RBM47 – RNA-binding motif protein 47, Gallus gallus [A0A1D5PKJ9]

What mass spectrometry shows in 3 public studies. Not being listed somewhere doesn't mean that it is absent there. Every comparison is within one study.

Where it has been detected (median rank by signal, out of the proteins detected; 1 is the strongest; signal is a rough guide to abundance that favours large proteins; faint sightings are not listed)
- bursa of Fabricius (Gallus gallus with Reticuloendotheliosis virus)	rank 3000 of 5600 (1 study)
- liver	rank 3000 of 5300 (1 study)

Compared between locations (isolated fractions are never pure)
- migrasomes (collagen) vs cell body [Gallus gallus embryo cells]: 2.1-fold lower (n=3)
- migrasomes (trypsin) vs cell body [Gallus gallus embryo cells]: 2-fold lower (n=2)